Title: Prdx2 knockout versus wild-type labelled red blood cells in mice, day 15

Red cells lacking the hydrogen peroxide-scavenging enzyme peroxiredoxin 2 (Prdx2) are exposed to more oxidative stress. Wild-type and Prdx2 knockout male mice had all circulating red cells labelled with biotin. Fifteen days later, the labelled, older cells were isolated magnetically for metabolite profiling.

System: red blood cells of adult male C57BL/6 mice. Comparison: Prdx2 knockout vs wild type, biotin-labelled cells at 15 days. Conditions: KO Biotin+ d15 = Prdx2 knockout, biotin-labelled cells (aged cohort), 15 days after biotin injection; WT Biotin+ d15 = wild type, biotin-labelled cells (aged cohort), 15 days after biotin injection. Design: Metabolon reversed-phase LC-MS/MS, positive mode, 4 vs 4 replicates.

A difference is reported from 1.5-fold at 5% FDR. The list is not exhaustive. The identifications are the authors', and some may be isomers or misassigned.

Of 40 compounds tested, 2 were higher and 8 lower in “KO Biotin+ d15” than in “WT Biotin+ d15”.

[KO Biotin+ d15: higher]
compound,fold,consistent replicates
AMP,3.3x,4/4
NMN,1.7x,4/4

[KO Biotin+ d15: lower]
molecule,fold,consistent replicates
Ergothioneine,3.8x,4/4
Spermidine,2.3x,4/4
CAR 8:0,2.1x,4/4
Heme (tentative),1.7x,4/4
Carnitine,1.7x,4/4
5'-Methylthioadenosine,1.7x,4/4
Threonine,1.6x,4/4
S-Methylglutathione,1.6x,4/4

Ergothioneine shows the largest drop in knockout cells. Spermidine, 5'-methylthioadenosine, octanoylcarnitine and carnitine are also lower, while AMP and NMN are higher. Several of the lower metabolites also fall as normal red cells age.